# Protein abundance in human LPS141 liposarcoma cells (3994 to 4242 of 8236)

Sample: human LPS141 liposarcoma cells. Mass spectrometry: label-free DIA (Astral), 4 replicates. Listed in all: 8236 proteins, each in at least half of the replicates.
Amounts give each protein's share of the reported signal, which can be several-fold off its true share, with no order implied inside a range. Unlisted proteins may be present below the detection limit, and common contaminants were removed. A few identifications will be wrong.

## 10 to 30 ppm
Multidrug resistance-associated protein 1 (ABCC1); sn-1-specific diacylglycerol lipase ABHD11 (ABHD11); BRISC complex subunit Abraxas 2 (ABRAXAS2); Short/branched chain specific acyl-CoA dehydrogenase, mitochondrial (ACADSB); Acyl-CoA-binding domain-containing protein 6 (ACBD6); Acyl-coenzyme A thioesterase 1 (ACOT1); Acyl-coenzyme A thioesterase 2, mitochondrial (ACOT2/ACOT1); Disintegrin and metalloproteinase domain-containing protein 9 (ADAM9); 1-acyl-sn-glycerol-3-phosphate acyltransferase epsilon (AGPAT5); Axin interactor, dorsalization-associated protein (AIDA); E3 ubiquitin-protein ligase AMFR (AMFR); Anaphase-promoting complex subunit 1 (ANAPC1); Anaphase-promoting complex subunit 10 (ANAPC10); Anoctamin-6 (ANO6); AP-2 complex subunit beta (AP2B1); Amyloid-beta precursor protein (APP); Rho GTPase-activating protein 29 (ARHGAP29); Rho GTPase-activating protein 31 (ARHGAP31); E3 ubiquitin-protein ligase ARIH2 (ARIH2); Protein ARK2N (ARK2N); ADP-ribosylation factor-like protein 2-binding protein (ARL2BP); Arpin (ARPIN).
Activating signal cointegrator 1 complex subunit 2 (ASCC2); Cyclic AMP-dependent transcription factor ATF-6 alpha (ATF6); Autophagy-related protein 16-1 (ATG16L1); Cysteine protease ATG4B (ATG4B); Atlastin-2 (ATL2); Serine-protein kinase ATM (ATM); Plasma membrane calcium-transporting ATPase 2 (ATP2B2); Aurora kinase B (AURKB); Cell death regulator Aven (AVEN); Galactosylgalactosylxylosylprotein 3-beta-glucuronosyltransferase 3 (B3GAT3); Ubiquitin carboxyl-terminal hydrolase BAP1 (BAP1); Integrator complex assembly factor BRAT1 (BRAT1); Carbonic anhydrase 13 (CA13); G1/S-specific cyclin-D1 (CCND1); Cyclin-T1 (CCNT1); Cyclin-Y-like protein 1 (CCNYL1); CD320 antigen (CD320); Serine/threonine-protein kinase MRCK alpha (CDC42BPA); Cyclin-dependent kinase inhibitor 1 (CDKN1A); Centrosomal protein of 97 kDa (CEP97); Ceramide synthase 6 (CERS6); Chromodomain-helicase-DNA-binding protein 8 (CHD8).
Serine/threonine-protein kinase Chk1 (CHEK1); Metal transporter CNNM3 (CNNM3); Conserved oligomeric Golgi complex subunit 3 (COG3); Procollagen galactosyltransferase 2 (COLGALT2); COMM domain-containing protein 10 (COMMD10); COMM domain-containing protein 7 (COMMD7); Coronin-1A (CORO1A); Casein kinase I isoform gamma-3 (CSNK1G3/CSNK1G1/CSNK1G2); CBP80/20-dependent translation initiation factor (CTIF); Sterol 26-hydroxylase, mitochondrial (CYP27A1); Diablo IAP-binding mitochondrial protein (DIABLO); Protein diaphanous homolog 3 (DIAPH3); DnaJ homolog subfamily B member 6 (DNAJB6); DnaJ homolog subfamily C member 15 (DNAJC15); Deoxynucleotidyltransferase terminal-interacting protein 1 (DNTTIP1); Dedicator of cytokinesis protein 1 (DOCK1); Kinetochore-associated protein DSN1 homolog (DSN1); Desmoplakin (DSP); EGF-like repeat and discoidin I-like domain-containing protein 3 (EDIL3); EH domain-binding protein 1-like protein 1 (EHBP1L1); Histone-lysine N-methyltransferase EHMT2 (EHMT2); Echinoderm microtubule-associated protein-like 1 (EML1).
Bis(5'-adenosyl)-triphosphatase ENPP4 (ENPP4); Exosome complex component RRP46 (EXOSC5); Fas apoptotic inhibitory molecule 1 (FAIM); Protocadherin Fat 1 (FAT1); Ferredoxin-2, mitochondrial (FDX2); Mitochondrial fission 1 protein (FIS1); Peptidyl-prolyl cis-trans isomerase FKBP11 (FKBP11); Formin-binding protein 1-like (FNBP1L); Protein FRA10AC1 (FRA10AC1); DNA replication complex GINS protein PSF1 (GINS1); DNA replication complex GINS protein PSF2 (GINS2); DNA replication complex GINS protein PSF3 (GINS3); Gap junction alpha-1 protein (GJA1); Glutamine synthetase (GLUL); Guanine nucleotide-binding protein G(q) subunit alpha (GNAQ); Dihydroxyacetone phosphate acyltransferase (GNPAT); Golgi phosphoprotein 3-like (GOLPH3L); GPALPP motifs-containing protein 1 (GPALPP1); General transcription factor 3C polypeptide 3 (GTF3C3); Histone H1.1 (H1-1); 2-hydroxyacyl-CoA lyase 1 (HACL1); Protein deacetylase HDAC6 (HDAC6).
Hyaluronan mediated motility receptor (HMMR); Phosphatidylinositol 3,4,5-trisphosphate 5-phosphatase 2 (INPPL1); Integrator complex subunit 11 (INTS11); Iron-sulfur cluster assembly enzyme ISCU (ISCU); Junctophilin-1 (JPH1); Keratinocyte-associated transmembrane protein 2 (KCT2); BTB/POZ domain-containing protein KCTD9 (KCTD9); Kinesin-like protein KIF22 (KIF22); L-2-hydroxyglutarate dehydrogenase, mitochondrial (L2HGDH); Laminin subunit beta-2 (LAMB2); Ragulator complex protein LAMTOR1 (LAMTOR1); Ragulator complex protein LAMTOR5 (LAMTOR5); Protein LSM14 homolog B (LSM14B); Protein LTV1 homolog (LTV1); ADP-ribose glycohydrolase MACROD1 (MACROD1); Mitogen-activated protein kinase kinase kinase 7 (MAP3K7); Microtubule-associated protein RP/EB family member 2 (MAPRE2); Nucleotidyltransferase MB21D2 (MB21D2); Methyl-CpG-binding protein 2 (MECP2); Mediator of RNA polymerase II transcription subunit 4 (MED4); tRNA N(3)-cytidine methyltransferase METTL2A (METTL2A/METTL2B); Microsomal glutathione S-transferase 1 (MGST1).
Migration and invasion enhancer 1 (MIEN1); Protein AF1q (MLLT11); ATPase MORC2 (MORC2); Mortality factor 4-like protein 1 (MORF4L1); DNA-3-methyladenine glycosylase (MPG); M-phase phosphoprotein 6 (MPHOSPH6); Large ribosomal subunit protein mL50 (MRPL50); Large ribosomal subunit protein mL51 (MRPL51); Small ribosomal subunit protein mS25 (MRPS25); Myosin-11 (MYH11); Mitotic-spindle organizing protein 2B (MZT2B/MZT2A); N-alpha-acetyltransferase 35, NatC auxiliary subunit (NAA35); Nucleus accumbens-associated protein 1 (NACC1); Nibrin (NBN); Nuclear receptor corepressor 1 (NCOR1); NADH dehydrogenase [ubiquinone] 1 alpha subcomplex subunit 3 (NDUFA3); NADH dehydrogenase [ubiquinone] 1 beta subcomplex subunit 9 (NDUFB9); E3 ubiquitin-protein ligase NEDD4-like (NEDD4L); Serine/threonine-protein kinase Nek7 (NEK7); Serine/threonine-protein kinase Nek9 (NEK9); Nucleolus and neural progenitor protein (NEPRO); Neurofibromin (NF1).
N-myc-interactor (NMI); Nucleolar protein 9 (NOP9); Nuclear respiratory factor 1 (NRF1); Histone-lysine N-methyltransferase NSD3 (NSD3); NAD-capped RNA hydrolase NUDT12 (NUDT12); Inositol polyphosphate 5-phosphatase OCRL (OCRL); Origin recognition complex subunit 4 (ORC4); Origin recognition complex subunit 5 (ORC5); Oxysterol-binding protein-related protein 3 (OSBPL3); Osteopetrosis-associated transmembrane protein 1 (OSTM1); OTU domain-containing protein 4 (OTUD4); Ovostatin homolog 1 (OVOS1); Serine/threonine-protein kinase PAK 1 (PAK1); Poly(A) polymerase gamma (PAPOLG); Protocadherin beta-2 (PCDHB2); Programmed cell death protein 4 (PDCD4); 6-phosphofructo-2-kinase/fructose-2,6-bisphosphatase 3 (PFKFB3); Geranylgeranyl transferase type-1 subunit beta (PGGT1B); Phosphorylase b kinase gamma catalytic chain, liver/testis isoform (PHKG2); PIN2/TERF1-interacting telomerase inhibitor 1 (PINX1); Membrane-associated phosphatidylinositol transfer protein 1 (PITPNM1); DNA-directed RNA polymerases I, II, and III subunit RPABC2 (POLR2F).
Ribonuclease P protein subunit p29 (POP4); Pre-mRNA-splicing factor 18 (PRPF18); Pre-mRNA-processing factor 39 (PRPF39); Peroxiredoxin-like 2A (PRXL2A); Tyrosine-protein phosphatase non-receptor type 12 (PTPN12); Tyrosine-protein phosphatase non-receptor type 9 (PTPN9); Pseudouridine-5'-phosphatase (PUDP); Pseudouridylate synthase 7 homolog (PUS7); Rab11 family-interacting protein 5 (RAB11FIP5); Ras-related protein Rab-7L1 (RAB29); Ras-related protein Rab-43 (RAB43); Ras-related protein Rab-4A (RAB4A); Rab GTPase-activating protein 1 (RABGAP1); REST corepressor 1 (RCOR1); Retinol dehydrogenase 13 (RDH13); RELT-like protein 1 (RELL1); RAD50-interacting protein 1 (RINT1); 2-5A-dependent ribonuclease (RNASEL); E3 ubiquitin-protein ligase RNF14 (RNF14); E3 ubiquitin-protein ligase RNF25 (RNF25); RNA polymerase II-associated protein 3 (RPAP3); Ribosomal protein S6 kinase alpha-4 (RPS6KA4).
Ribosomal protein S6 kinase beta-2 (RPS6KB2); Regulatory-associated protein of mTOR (RPTOR); Ras-related GTP-binding protein B (RRAGB/RRAGA); Ribonucleoside-diphosphate reductase subunit M2 B (RRM2B); RWD domain-containing protein 4 (RWDD4); Histone deacetylase complex subunit SAP130 (SAP130); Signal peptidase complex catalytic subunit SEC11C (SEC11C); SEC14-like protein 1 (SEC14L1); SEC14-like protein 2 (SEC14L2); SH2 domain-containing protein 4A (SH2D4A); SHC-transforming protein 1 (SHC1); SHC SH2 domain-binding protein 1 (SHCBP1); Sedoheptulokinase (SHPK); Signal-induced proliferation-associated protein 1 (SIPA1); NAD-dependent protein deacetylase sirtuin-1 (SIRT1); S-phase kinase-associated protein 2 (SKP2); SLAIN motif-containing protein 2 (SLAIN2); Adenosine 3'-phospho 5'-phosphosulfate transporter 1 (SLC35B2); Equilibrative nucleobase transporter 1 (SLC43A3); Structural maintenance of chromosomes protein 5 (SMC5); Sorting nexin-27 (SNX27); Sorting nexin-4 (SNX4).
Sorbin and SH3 domain-containing protein 2 (SORBS2); Transcription factor Sp3 (SP3); Protein Spindly (SPDL1); Squalene monooxygenase (SQLE); Proto-oncogene tyrosine-protein kinase Src (SRC); Sulfiredoxin-1 (SRXN1); Translocon-associated protein subunit gamma (SSR3); Signal transducer and activator of transcription 2 (STAT2); Signal transducer and activator of transcription 6 (STAT6); Syntaxin-binding protein 6 (STXBP6); Small VCP/p97-interacting protein (SVIP); Nesprin-1 (SYNE1); Transforming acidic coiled-coil-containing protein 3 (TACC3); Transcription initiation factor TFIID subunit 7 (TAF7); Protein TANC1 (TANC1); Antigen peptide transporter 1 (TAP1); TBC1 domain family member 23 (TBC1D23); Serine/threonine-protein kinase TBK1 (TBK1); Ribosome quality control complex subunit TCF25 (TCF25); Serine/threonine-protein kinase tousled-like 2 (TLK2); Transmembrane protein 106B (TMEM106B); Transmembrane protein 126A (TMEM126A).
Transmembrane protein 201 (TMEM201); TNFAIP3-interacting protein 1 (TNIP1); Tonsoku-like protein (TONSL); TRAF-type zinc finger domain-containing protein 1 (TRAFD1); Probable E3 ubiquitin-protein ligase TRIML2 (TRIML2); tRNA-splicing endonuclease subunit Sen15 (TSEN15); tRNA-splicing endonuclease subunit Sen34 (TSEN34); Transcription termination factor 2 (TTF2); Speckle targeted PIP5K1A-regulated poly(A) polymerase (TUT1); Ubiquitin-like modifier-activating enzyme 7 (UBA7); Ubiquitin-protein ligase E3C (UBE3C); BRCA1-A complex subunit RAP80 (UIMC1); Protein unc-93 homolog B1 (UNC93B1); Ubiquitin carboxyl-terminal hydrolase 11 (USP11); Ubiquitin carboxyl-terminal hydrolase 33 (USP33); Ubiquitin carboxyl-terminal hydrolase 48 (USP48); Deubiquitinating protein VCPIP1 (VCPIP1); Vacuolar ATPase assembly protein VMA12 (VMA12); Vacuolar protein sorting-associated protein 18 homolog (VPS18); Vacuolar protein sorting-associated protein 41 homolog (VPS41); WW domain-containing adapter protein with coiled-coil (WAC); WW domain-binding protein 4 (WBP4).
Wolframin (WFS1); ATPase WRNIP1 (WRNIP1); Zinc finger CCCH domain-containing protein 7B (ZC3H7B); Zinc finger CCHC-type and RNA-binding motif-containing protein 1 (ZCRB1); Zinc finger protein 579 (ZNF579); E3 ubiquitin-protein ligase ZNF598 (ZNF598); Outer kinetochore KNL1 complex subunit ZWINT (ZWINT).